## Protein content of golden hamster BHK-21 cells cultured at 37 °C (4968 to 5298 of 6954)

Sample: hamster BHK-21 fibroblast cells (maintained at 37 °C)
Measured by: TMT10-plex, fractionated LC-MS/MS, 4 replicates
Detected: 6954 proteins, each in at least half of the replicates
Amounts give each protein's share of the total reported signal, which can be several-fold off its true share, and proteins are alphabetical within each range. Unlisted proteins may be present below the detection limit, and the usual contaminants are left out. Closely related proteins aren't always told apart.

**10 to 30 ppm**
Actin-binding LIM protein 2 (Ablim2)
BRCA1-A complex subunit Abraxas isoform X2 (Abraxas1)
Acireductone dioxygenase (Adi1)
AF4/FMR2 family member 4 (Aff4)
1-acyl-sn-glycerol-3-phosphate acyltransferase (Agpat1)
1-acyl-sn-glycerol-3-phosphate acyltransferase epsilon (Agpat5)
Agrin (Agrn)
Type-1 angiotensin II receptor-associated protein (Agtrap)
Axin interactor dorsalization-associated protein (Aida)
A-kinase anchor protein 10 mitochondrial (Akap10)
N-acetylglucosamine-6-phosphate deacetylase (Amdhd2)
Angiomotin isoform X1 (Amot)
Anaphase-promoting complex subunit 10 (Anapc10)
Ankyrin repeat domain-containing protein 13C (Ankrd13c)
Ankyrin repeat domain-containing protein 27 (Ankrd27)
AP complex subunit sigma (Ap1s2)
Rho GTPase-activating protein 21 isoform X6 (Arhgap21)
Rho GTPase-activating protein 28 (Arhgap28)
Rho guanine nucleotide exchange factor 10 isoform X3 (Arhgef10)
ADP-ribosylation factor-like protein 10 (Arl10)
ADP-ribosylation factor-like protein 15 (Arl15)
Sugar phosphate phosphatase (Armt1)
Actin-related protein 2/3 complex subunit (Arpc1a)
Ankyrin repeat and SOCS box protein 5 isoform X1 (Asb5)
ATPase family AAA domain-containing protein 5 (Atad5)
Autophagy-related protein 2 homolog A isoform X3 (Atg2a)
Serine/threonine-protein kinase ATR (Atr)
T-lymphocyte activation antigen CD86 (B7-2)
Protein BANP (Banp)
Apoptosis regulator BAX isoform X1 (Bax)
non-specific serine/threonine protein kinase (Braf)
Bromodomain-containing protein 7 isoform X2 (Brd7)
Transcription factor IIIB 90 kDa subunit isoform X2 (Brf1)
Peregrin isoform X9 (Brpf1)
Phospholipid transfer protein C2CD2L isoform X2 (C2cd2l)
Complement C3 (C3)
Calcium channel flower homolog isoform X2 (Cacfd1)
Coiled-coil domain-containing protein 9 isoform X1 (Ccdc9)
Coiled-coil domain-containing protein 92 (Ccdc92)
Cyclin-A2 (Ccna2)
G1/S-specific cyclin-D1 (Ccnd1)
Antigen-presenting glycoprotein CD1d isoform X2 (Cd1d)
Cerebellar degeneration-related protein 2 (Cdr2)
Protein capicua homolog isoform X2 (Cic)
Cyclin-dependent kinases regulatory subunit (Cks2)
Chloride channel protein (Clcn7)
COX assembly mitochondrial protein (Cmc1)
Collagen alpha-1(XV) chain (Col15a1)
COMM domain-containing protein 10 (Commd10)
Ubiquinone biosynthesis protein COQ4 homolog mitochondrial (Coq4)
5-demethoxyubiquinone hydroxylase mitochondrial (Coq7)
Cytochrome c oxidase subunit 3 (COX3)
protein disulfide-isomerase (Creld1)
Cysteine-rich motor neuron 1 protein isoform X3 (Crim1)
Cytoplasmic tRNA 2-thiolation protein 1 (Ctu1)
Cytoplasmic tRNA 2-thiolation protein 2 (Ctu2)
UPF0696 protein C11orf68 homolog isoform X1 (CUNH11orf68)
Uncharacterized protein C12orf45 homolog isoform X1 (CUNH12orf45)
Protein Njmu-R1 (CUNH17orf75)
Uncharacterized protein C18orf25 homolog isoform X2 (CUNH18orf25)
Regulator of MON1-CCZ1 complex (CUNH18orf8)
Uncharacterized protein C1orf198 homolog isoform X1 (CUNH1orf198)
Cytohesin-2 (Cyth2)
DDB1- and CUL4-associated factor 5 isoform X2 (Dcaf5)
Dynactin subunit 6 (Dctn6)
RNA helicase (Ddx59)
DENN domain-containing protein 3 (Dennd3)
C-myc promoter-binding protein (Dennd4a)
DENN domain-containing protein 5A (Dennd5a)
Deoxyguanosine kinase mitochondrial isoform X1 (Dguok)
2-oxoadipate dehydrogenase complex component E1 (Dhtkd1)
DnaJ homolog subfamily A member 4 (Dnaja4)
Dynein light chain 1 axonemal isoform X2 (Dnal1)
2'-deoxynucleoside 5'-phosphate N-hydrolase 1 (Dnph1)
Dedicator of cytokinesis protein 9 (Dock9)
Dual specificity tyrosine-phosphorylation-regulated kinase 1A (Dyrk1a)
ELL-associated factor 2 isoform X2 (Eaf2)
EEF1A lysine methyltransferase 2 (Eef1akmt2)
RNA polymerase II elongation factor ELL (Ell)
BRCA2-interacting transcriptional repressor EMSY isoform X13 (Emsy)
Ectonucleoside triphosphate diphosphohydrolase 4 isoform X3 (Entpd4)
Band 4.1-like protein 5 (Epb41l5)
Epsin-1 isoform X1 (Epn1)
separase (Espl1)
ethanolamine kinase (Etnk1)
Protein EVI2A (Evi2a)
Exosome complex component RRP41 (Exosc4)
Fatty acid desaturase 3 (Fads3)
Protein FAM193A isoform X1 (Fam193a)
Protein Abitram (Fam206a)
Protein FAM32A (Fam32a)
Protein FAM76B (Fam76b)
MIP18 family protein FAM96A (Fam96a)
FAST kinase domain-containing protein 1 mitochondrial (Fastkd1)
FAST kinase domain-containing protein 5 mitochondrial (Fastkd5)
Ferritin (Ftl)
Putative tRNA (cytidine(32)/guanosine(34)-2'-O)-methyltransferase (Ftsj1)
Alpha-(1 3)-fucosyltransferase (Fut11)
Frataxin mitochondrial (Fxn)
Galactose-1-phosphate uridylyltransferase (Galt)
GTP cyclohydrolase 1 (Gch1)
Glycine cleavage system H protein (Gcsh)
Gem-associated protein 2 (Gemin2)
Sulfhydryl oxidase (Gfer)
GMP reductase (Gmpr)
GPALPP motifs-containing protein 1 (Gpalpp1)
Glycerol-3-phosphate acyltransferase 1 mitochondrial (Gpam)
G-protein coupled receptor family C group 5 member B isoform X2 (Gprc5b)
GRAM domain-containing protein 1A isoform X3 (Gramd1a)
General transcription factor IIH subunit 3 (Gtf2h3)
HAUS augmin-like complex subunit 7 (Haus7)
5'-deoxynucleotidase HDDC2 (Hddc2)
Guanosine-3' 5'-bis(diphosphate) 3'-pyrophosphohydrolase MESH1 (Hddc3)
RNA helicase (Helz2)
SWI/SNF-related matrix-associated actin-dependent regulator of chromatin subfamily E member 1-related (Hmg20b)
4-hydroxyphenylpyruvate dioxygenase (Hpdl)
Hermansky-Pudlak syndrome 5 protein homolog (Hps5)
Heat shock protein 105 kDa (Hsph1)
Intraflagellar transport protein 172 homolog isoform X1 (Ift172)
Intraflagellar transport protein 27 homolog isoform X1 (Ift27)
Intraflagellar transport protein 57 homolog (Ift57)
Intraflagellar transport protein 74 homolog (Ift74)
Inositol-tetrakisphosphate 1-kinase (Itpk1)
Protein JTB (Jtb)
Multifunctional fusion protein (Katnal1)
Kelch repeat and BTB domain-containing protein 2 (Kbtbd2)
Potassium voltage-gated channel subfamily KQT member 5 isoform X2 (Kcnq5)
[histone H3]-trimethyl-L-lysine(9) demethylase (Kdm4a)
[histone H3]-trimethyl-L-lysine(4) demethylase (Kdm5c)
Kinesin-like protein KIF1B isoform X2 (Kif1b)
Protein KTI12 homolog (Kti12)
Ladinin-1 (Lad1)
LMBR1 domain-containing protein 2 (Lmbrd2)
Sterile alpha motif domain-containing protein 9-like (LOC101824477)
Sulfotransferase (LOC101827242)
Lipoma-preferred partner homolog (LOC101828273)
AKT-interacting protein (LOC101833045)
Di-N-acetylchitobiase (LOC101833312)
Torsin-1A-interacting protein 2 isoform X1 (LOC101834096)
25-hydroxycholesterol 7-alpha-hydroxylase (LOC101834951)
N-acetylglucosaminyldiphosphodolichol N-acetylglucosaminyltransferase (LOC101836865)
Beta-arrestin-2 (LOC101837931)
Solute carrier family 2 facilitated glucose transporter member 3 (LOC101839254)
DNA-directed RNA polymerase II subunit RPB1 (LOC101840076)
pantothenate kinase 2 mitochondrial-like (LOC101844180)
transformer-2 protein homolog alpha-like (LOC106021332)
DNA mismatch repair protein Msh6 (LOC106021697)
Lipopolysaccharide-responsive and beige-like anchor protein (LOC106022855)
Signal transducer and activator of transcription 5B-like (LOC110339561)
Centromere protein U (LOC110339704)
[tau protein] kinase (LOC110340065)
Carbonic anhydrase (LOC110340335)
Complement factor H-like (LOC110341505)
Protein unc-119 homolog B (LOC110342980)
Lysophosphatidylcholine acyltransferase 2 (Lpcat2)
phosphatidate phosphatase (Lpin1)
Leucine-rich repeat-containing protein 25 (Lrrc25)
Latent-transforming growth factor beta-binding protein 2 isoform X3 (Ltbp2)
Membrane-associated guanylate kinase WW and PDZ domain-containing protein 1 (Magi1)
alpha-1 2-Mannosidase (Man1a1)
Stress-activated protein kinase JNK (Mapk9)
Meiosis regulator and mRNA stability factor 1 (Marf1)
Serine/threonine-protein kinase greatwall (Mastl)
Protein max (Max)
Mediator of RNA polymerase II transcription subunit 8 (Med8)
tRNA (guanine-N(7)-)-methyltransferase (Mettl1)
Methyltransferase-like protein 17 mitochondrial (Mettl17)
Mitochondrial genome maintenance exonuclease 1 (Mgme1)
RING-type E3 ubiquitin transferase (Mib1)
MICAL-like protein 1 (Micall1)
Ubiquitin carboxyl-terminal hydrolase (Mindy1)
MORC family CW-type zinc finger protein 3 (Morc3)
Mitochondrial pyruvate carrier (Mpc2)
Protein PALS1 (Mpp5)
maestro heat-like repeat-containing protein family member 1 (Mroh1)
Large ribosomal subunit protein bL34m (Mrpl34)
28S ribosomal protein S24 mitochondrial (Mrps24)
Male-specific lethal 1 homolog isoform X2 (Msl1)
phosphatidylinositol-3-phosphatase (Mtmr6)
Musculoskeletal embryonic nuclear protein 1 (Mustn1)
Matrix remodeling-associated protein 8 (Mxra8)
Myeloid-associated differentiation marker (Myadm)
N-alpha-acetyltransferase 20 (Naa20)
N-alpha-acetyltransferase 40 (Naa40)
Cytosolic iron-sulfur assembly component 3 (Narfl)
Nuclear cap-binding protein subunit 3 (Ncbp3)
Endoplasmic reticulum membrane sensor NFE2L1 (Nfe2l1)
NHL repeat-containing protein 3 (Nhlrc3)
COUP transcription factor 2 (Nr2f2)
Nras
Histone-lysine N-methyltransferase H3 lysine-36 and H4 lysine-20 specific isoform X2 (Nsd1)
Protein FAN (Nsmaf)
Nucleolar and spindle-associated protein 1 isoform X2 (Nusap1)
Outer dense fiber protein 2 (Odf2)
2-oxoglutarate and iron-dependent oxygenase domain-containing protein 3 (Ogfod3)
Origin recognition complex subunit 6 (Orc6)
non-specific serine/threonine protein kinase (Pak4)
PAN2-PAN3 deadenylation complex catalytic subunit PAN2 (Pan2)
proline--tRNA ligase (Pars2)
InaD-like protein (Patj)
POZ- AT hook- and zinc finger-containing protein 1 isoform X3 (Patz1)
RING-type E3 ubiquitin transferase (Pex10)
Phosphatase and actin regulator 4 (Phactr4)
PTB-containing cubilin and LRP1-interacting protein isoform X2 (Pid1)
phosphatidylinositol-4 5-bisphosphate 3-kinase (Pik3ca)
phosphatidylinositol-4 5-bisphosphate 3-kinase (Pik3cb)
Phosphatidylinositol 4-phosphate 5-kinase type-1 alpha (Pip5k1a)
Plasminogen activator (Plat)
Urokinase plasminogen activator surface receptor (Plaur)
Plexin-A2 (Plxna2)
DNA-directed RNA polymerase subunit (Polr2i)
DNA-directed RNA polymerases I II and III subunit RPABC5 (Polr2l)
Protoporphyrinogen oxidase (Ppox)
Serine/threonine-protein phosphatase (Ppp2cb)
Serine/threonine-protein phosphatase 2A 56 kDa regulatory subunit (Ppp2r5e)
Serine/threonine-protein phosphatase 6 regulatory subunit 2 (Ppp6r2)
DNA primase large subunit (Prim2)
Serine/threonine-protein kinase (Prkd1)
cAMP-dependent protein kinase catalytic subunit PRKX isoform X2 (Prkx)
Protein arginine N-methyltransferase 6 (Prmt6)
Uncharacterized protein (Prmt9)
Protein PRRC2C isoform X8 (Prrc2c)
26S proteasome non-ATPase regulatory subunit 4 (Psmd4)
tRNA pseudouridine(38/39) synthase (Pus3)
Queuine tRNA-ribosyltransferase catalytic subunit 1 (Qtrt1)
Ras-related protein Rab-28 (Rab28)
Ras-related protein Rab-43 (Rab43)
Ras-related protein Rab-4 (Rab4b)
RalA-binding protein 1 (Ralbp1)
Ras association domain-containing protein 3 (Rassf3)
RCC1-like G exchanging factor-like protein (Rcc1l)
REST corepressor 3 isoform X3 (Rcor3)
Retinol dehydrogenase 12 (Rdh12)
Rhomboid-related protein 4 (Rhbdd1)
Ras and Rab interactor 2 (Rin2)
E3 ubiquitin-protein ligase RING2 (Rnf2)
RNA-binding region-containing protein 3 (Rnpc3)
Large ribosomal subunit protein P2 (Rplp2)
Ribonuclease P protein subunit p25-like protein (Rpp25l)
Ribosomal protein S6 kinase (Rps6ka1)
Pseudouridylate synthase RPUSD4 mitochondrial (Rpusd4)
Round spermatid basic protein 1 (Rsbn1)
Arginine/serine-rich coiled-coil protein 2 (Rsrc2)
Protein S100 (S100a5)
Protein SAAL1 (Saal1)
Protein Smaug homolog 2 (Samd4b)
Sodium channel and clathrin linker 1 isoform X3 (Sclt1)
Selenoprotein T (Selenot)
Semaphorin-4B (Sema4b)
N-lysine methyltransferase SETD6 (Setd6)
Splicing factor suppressor of white-apricot homolog (Sfswap)
SAGA-associated factor 29 isoform X2 (Sgf29)
Phosphatidylcholine:ceramide cholinephosphotransferase 2 (Sgms2)
NAD-dependent protein deacylase sirtuin-5 mitochondrial (Sirt5)
long-chain-fatty-acid--CoA ligase (Slc27a6)
Zinc transporter (Slc30a5)
Mothers against decapentaplegic homolog (Smad2)
Mothers against decapentaplegic homolog (Smad3)
Nonsense-mediated mRNA decay factor (Smg7)
Small integral membrane protein 4 (Smim4)
sphingomyelin phosphodiesterase (Smpd2)
N-lysine methyltransferase SMYD2 (Smyd2)
spatacsin (Spg11)
Spindle and centriole-associated protein 1 (Spice1)
Leukosialin (Spn)
Sepiapterin reductase (Spr)
SRC kinase signaling inhibitor 1 isoform X15 (Srcin1)
StAR-related lipid transfer protein 5 isoform X2 (Stard5)
CST complex subunit STN1 (Stn1)
Stonin-2 isoform X2 (Ston2)
Small ubiquitin-related modifier (Sumo3)
Pre-mRNA-splicing factor SYF2 (Syf2)
SUZ domain-containing protein 1 (Szrd1)
Protein TANC1 isoform X4 (Tanc1)
Probable methyltransferase TARBP1 isoform X2 (Tarbp1)
RISC-loading complex subunit TARBP2 (Tarbp2)
Tafazzin family protein (Taz)
TBC domain-containing protein kinase-like protein isoform X6 (Tbck)
T-box transcription factor TBX18 (Tbx18)
Transcription factor 20 isoform X3 (Tcf20)
Transcriptional enhancer factor TEF-3 (Tead4)
Transcription factor AP-2-alpha (Tfap2a)
tRNA(His) guanylyltransferase (Thg1l)
Serine/threonine-protein kinase tousled-like 1 isoform X2 (Tlk1)
Transmembrane protein 231 (Tmem231)
Transmembrane protein 98 (Tmem98)
Tumor necrosis factor alpha-induced protein 8 (Tnfaip8)
Tumor necrosis factor receptor superfamily member 1A (Tnfrsf1a)
TNFAIP3-interacting protein 1 isoform X4 (Tnip1)
TOM1-like protein 1 isoform X1 (Tom1l1)
non-specific serine/threonine protein kinase (Tp53rk)
Trafficking protein particle complex subunit 2-like protein (Trappc2l)
tRNA (cytosine(38)-C(5))-methyltransferase (Trdmt1)
Tripartite motif-containing protein 26 (Trim26)
Activating signal cointegrator 1 (Trip4)
tRNA dimethylallyltransferase (Trit1)
tRNA (guanine(9)-N(1))-methyltransferase (Trmt10a)
tRNA (adenine(58)-N(1))-methyltransferase catalytic subunit TRMT61A (Trmt61a)
Testis-specific Y-encoded-like protein 1 (Tspyl1)
Pre-rRNA-processing protein TSR2 homolog (Tsr2)
Tetratricopeptide repeat protein 14 (Ttc14)
Tetratricopeptide repeat protein 17 isoform X1 (Ttc17)
Tetratricopeptide repeat protein 9A (Ttc9)
Transcription termination factor 2 (Ttf2)
Gamma-tubulin complex component 6 isoform X1 (Tubgcp6)
Tubby-like protein (Tulp3)
Gamma-taxilin (Txlng)
5 6-dihydroxyindole-2-carboxylic acid oxidase (Tyrp1)
Ubiquitin-associated domain-containing protein 1 (Ubac1)
E2 ubiquitin-conjugating enzyme (Ube2j2)
Ubiquitin-like protein 5 (Ubl5)
Ubiquilin-4 isoform X1 (Ubqln4)
Uridine phosphorylase (Upp1)
Ubiquitin carboxyl-terminal hydrolase (Usp11)
Ubiquitin carboxyl-terminal hydrolase (Usp3)
Protein UXT isoform X2 (Uxt)
Protein-lysine methyltransferase METTL21D (Vcpkmt)
WD repeat domain phosphoinositide-interacting protein 4 (Wdr45)
WD repeat-containing protein 76 (Wdr76)
Xin actin-binding repeat-containing protein 1 isoform X1 (Xirp1)
exportin-6 (Xpo6)
DNA repair protein XRCC4 isoform X3 (Xrcc4)
Zinc finger and BTB domain-containing protein 21 isoform X2 (Zbtb21)
Zinc finger and BTB domain-containing protein 7A isoform X2 (Zbtb7a)
Palmitoyltransferase (Zdhhc3)
zinc finger E-box-binding homeobox 1 (Zeb1)
Zinc finger protein with KRAB and SCAN domains 1 isoform X2 (Zkscan1)
Zinc finger protein 131 isoform X2 (Znf131)
Zinc finger protein 143 (Znf143)
Zinc finger HIT domain-containing protein 3 (Znhit3)
Zinc finger ZZ-type and EF-hand domain-containing protein 1 (Zzef1)